DCP2, Decapping protein 2, isoform A, Drosophila melanogaster

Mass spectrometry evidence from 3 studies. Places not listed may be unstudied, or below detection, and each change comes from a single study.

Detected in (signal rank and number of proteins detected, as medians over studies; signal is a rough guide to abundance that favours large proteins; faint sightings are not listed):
  prepupa; #4100 of 6900 (1 study)

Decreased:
  Drosophila S2R+ cells; Fl(2)d knockdown vs lacZ control knockdown: 3.2× (n=4)

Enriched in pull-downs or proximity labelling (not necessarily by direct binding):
  nuclear extracts of Drosophila S2 cells; hangover-GFP anti-GFP IP vs untagged control anti-GFP IP: quantified only in hangover-GFP IP (n=3)